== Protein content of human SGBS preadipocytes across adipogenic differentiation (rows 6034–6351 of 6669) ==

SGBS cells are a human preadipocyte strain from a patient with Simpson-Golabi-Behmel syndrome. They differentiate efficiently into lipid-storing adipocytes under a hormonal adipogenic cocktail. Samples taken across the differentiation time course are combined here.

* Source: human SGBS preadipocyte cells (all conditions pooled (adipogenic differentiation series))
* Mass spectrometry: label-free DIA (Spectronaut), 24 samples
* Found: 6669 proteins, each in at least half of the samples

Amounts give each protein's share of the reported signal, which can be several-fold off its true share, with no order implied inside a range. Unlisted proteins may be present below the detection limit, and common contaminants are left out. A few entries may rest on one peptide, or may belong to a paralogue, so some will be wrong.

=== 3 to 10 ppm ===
Gene name,Accession
ABLIM2,Q6H8Q1
ABLIM3,O94929
ACSS1,Q9NUB1
ACVR1,Q04771
ADAM15,Q13444
ADAMTS12,P58397
AFAP1L1,Q8TED9
AHDC1,Q5TGY3
AIF1,P55008
AKAP10,O43572
AKT3,Q9Y243
ALG14,Q96F25
ALG9,Q9H6U8
ALKBH3,Q96Q83
ALOX5,P09917
AMOTL1,Q8IY63
ANKIB1,Q9P2G1
ANKRD50,Q9ULJ7
ANKRD52,Q8NB46
AP5Z1,O43299
APOL3,O95236
AQP7,O14520
ARHGAP20,Q9P2F6
ARHGAP5,Q13017
ARRDC1,Q8N5I2
ATG13,O75143
ATL1,Q8WXF7
ATP11A,P98196
ATP13A3,Q9H7F0
BLTP2,Q14667
BTBD2,Q9BX70
C14orf119,Q9NWQ9
C18orf21,Q32NC0
C19orf12,Q9NSK7
C5orf24,Q7Z6I8
CCDC69,A6NI79
CCDC92,Q53HC0
CCDC97,Q96F63
CDAN1,Q8IWY9
CDK12,Q9NYV4
CDK17,Q00537
CDK19,Q9BWU1
CEP131,Q9UPN4
CFAP410,O43822
CHD3,Q12873
CHST12,Q9NRB3
CLEC11A,Q9Y240
CLN3,Q13286
CMC4,P56277
CMSS1,Q9BQ75
CNST,Q6PJW8
CNTN3,Q9P232
COL11A2,P13942
CORO1A,P31146
CPT1C,Q8TCG5
CPTP,Q5TA50
CREB3L1,Q96BA8
CRLF3,Q8IUI8
CRYBG3,Q68DQ2
CWC22,Q9HCG8
CYP27A1,Q02318
DAAM1,Q9Y4D1
DCP1B,Q8IZD4
DGCR2,P98153
DHRSX,Q8N5I4
DHX33,Q9H6R0
DMTN,Q08495
DPH6,Q7L8W6
DPY19L3,Q6ZPD9
DPY30,Q9C005
DSE,Q9UL01
EEPD1,Q7L9B9
EHMT1,Q9H9B1
ELL,P55199
ENTPD4,Q9Y227
EP300,Q09472
EPB42,P16452
EPG5,Q9HCE0
ERCC1,P07992
FAM107B,Q9H098
FAM118B,Q9BPY3
FAM171A1,Q5VUB5
FAM219A,Q8IW50
FAM32A,Q9Y421
FARS2,O95363
FBXO42,Q6P3S6
FBXO45,P0C2W1
FGFR1,P11362
FGGY,Q96C11
FILIP1L,Q4L180
FKBPL,Q9UIM3
FOXJ3,Q9UPW0
FXYD1,O00168
FZD4,Q9ULV1
FZD7,O75084
GCFC2,P16383
GDPGP1,Q6ZNW5
GFAP,K7EPI4
GLT8D2,Q9H1C3
GNL3L,Q9NVN8
GP1BA,P07359
GRK6,P43250
GSTA5,Q7RTV2
GTF2H4,Q92759
GTF3C2,Q8WUA4
H3-3A,P84243
H3-7,Q5TEC6
HACD4,Q5VWC8
HAPLN3,Q96S86
HAUS6,Q7Z4H7
HAUS8,Q9BT25
HDAC4,P56524
HIGD2A,Q9BW72
HMGN5,P82970
HPS3,Q969F9
IFFO1/IFFO2,Q0D2I5
IFRD1,O00458
IFT22,Q9H7X7
IFT74,Q96LB3
IFT81,Q8WYA0
IL1RAP,Q9NPH3
ING5,Q8WYH8
INPP5F,Q9Y2H2
JMJD4,Q9H9V9
KAT7,O95251
KCNAB2,Q13303
KIFAP3,Q92845
KLF3,P57682
LACC1,Q8IV20
LMBRD1,Q9NUN5
LRWD1,Q9UFC0
MACO1,Q8N5G2
MAF1,Q9H063
MAGED4,Q96JG8
MAN1A2,O60476
MAP4K3,Q8IVH8
MAPK13,O15264
MAPK8,P45983
MED1,Q15648
MED10,Q9BTT4
MED14,O60244
MED15,Q96RN5
MED29,Q9NX70
MEF2D,Q14814
MET,P08581
METTL16,Q86W50
MIDEAS,Q6PJG2
MIF4GD,A9UHW6
MINDY3,Q9H8M7
MLKL,Q8NB16
MMTAG2,Q9BU76
MORC3,Q14149
MPO,P05164
MRPL33,O75394
MRPS33,Q9Y291
MRTFA,Q969V6
MRTFB,Q9ULH7
MTCL2,O94964
MTERF4,Q7Z6M4
MTMR1,Q13613
MTSS2,Q765P7
MUL1,Q969V5
MYL6B,P14649
MYO19,Q96H55
NAB2,Q15742
NCOA2,Q15596
NFKBIB,Q15653
NFKBIE,O00221
NIPA2,Q8N8Q9
NKIRAS1,Q9NYS0
NOA1,Q8NC60
NOM1,Q5C9Z4
NT5DC3,Q86UY8
NUDT12,Q9BQG2
NUDT15,Q9NV35
NUDT6,P53370
OBI1,Q5W0B1
OSMR,Q99650
P4HTM,Q9NXG6
PAK1IP1,Q9NWT1
PARD3,Q8TEW0
PCDHGB4/PCDHGB3/PCDHGB2/…,Q9UN71
PDP2,Q9P2J9
PEX13,Q92968
PEX26,Q7Z412
PFKFB3,Q16875
PHACTR2,O75167
PHC3,Q8NDX5
PHETA1,Q8N4B1
PHIP,Q8WWQ0
PKP2,Q99959
PKP4,Q99569
PLA2G2A,P14555
PLA2R1,Q13018
PLD1,Q13393
PLD2,O14939
PLEKHH3,Q7Z736
PLIN5,Q00G26
PLSCR1,O15162
PODXL,O00592
POLA2,Q14181
POLG,P54098
POLR3E,Q9NVU0
POP7,O75817
POU2F2,P09086
PPARG,P37231
PPFIBP2,Q8ND30
PPIP5K1,Q6PFW1
PPP1R14A,Q96A00
PRADC1,Q9BSG0
PRKCI,P41743
PRKD2,Q9BZL6
PRR5,P85299
PRRC2B,Q5JSZ5
PRXL2C,Q7RTV5
PTPRS,Q13332
RAB3IL1,Q8TBN0
RALGAPA1,A0A1B0GUI1
RANGRF,Q9HD47
RAPGEF1,Q13905
RASAL2,Q9UJF2
RBBP6,Q7Z6E9
RBKS,Q9H477
RBL2,Q08999
RBM15B,Q8NDT2
RBM19,Q9Y4C8
RBM27,Q9P2N5
RBM34,P42696
RFK,Q969G6
RFTN2,Q52LD8
RGS10,O43665
RNASEH2B,A0A087WXR7
RNASEH2C,Q8TDP1
RNF113A,O15541
RNF135,Q8IUD6
RNF185,Q96GF1
RNF2,Q99496
RNGTT,O60942
RPAIN,Q86UA6
RPAP1,Q9BWH6
S1PR2,O95136
SAMD9L,Q8IVG5
SAP130,Q9H0E3
SDC3,O75056
SHARPIN,Q9H0F6
SIKE1,Q9BRV8
SLC12A6,Q9UHW9
SLC12A7,Q9Y666
SLC25A32,Q9H2D1
SLC43A2,Q8N370
SLC43A3,Q8NBI5
SLC9A8,Q9Y2E8
SLIT2,O94813
SMARCAL1,Q9NZC9
SMCR8,Q8TEV9
SMURF2,Q9HAU4
SMYD2,Q9NRG4
SP1,P08047
SPIRE1,Q08AE8
SRCAP,Q6ZRS2
SSC5D,A1L4H1
STAB1,Q9NY15
STK32C,Q86UX6
STX11,O75558
STYX,Q8WUJ0
SZT2,Q5T011
TAF7,Q15545
TAFAZZIN,Q16635
TBX3,O15119
TBXAS1,P24557
TECPR2,O15040
TEFM,Q96QE5
TJAP1,Q5JTD0
TLK2,Q86UE8
TMEM143,Q96AN5
TMEM14C,Q9P0S9
TMEM208,Q9BTX3
TMEM237,Q96Q45
TMEM47,Q9BQJ4
TMEM53,Q6P2H8
TMEM68,Q96MH6
TMEM9B,Q9NQ34
TMOD1,P28289
TNFRSF1A,P19438
TOX4,O94842
TRAPPC6A,O75865
TRRAP,Q9Y4A5
TSPAN9,O75954
TTI1,O43156
UBL3,O95164
UBXN8,O00124
UHRF2,Q96PU4
UNC13B,O14795
UPP1,Q16831
USF2,Q15853
USP48,Q86UV5
VGLL4,Q14135
WASF3,Q9UPY6
WASHC2A,Q641Q2
WDR37,Q9Y2I8
WNK4,Q96J92
WNT2B,Q93097
WRNIP1,Q96S55
XPO6,Q96QU8
YIPF2,Q9BWQ6
ZC3H13,Q5T200
ZCCHC3,Q9NUD5
ZCCHC8,Q6NZY4
ZCRB1,Q8TBF4
ZER1,Q7Z7L7
ZFP36L2,P47974
ZFP91,Q96JP5
ZFTRAF1,P0DTL6
ZHX2,Q9Y6X8
ZKSCAN1,P17029
ZNF24,P17028
ZNF512,Q96ME7
ZNHIT2,Q9UHR6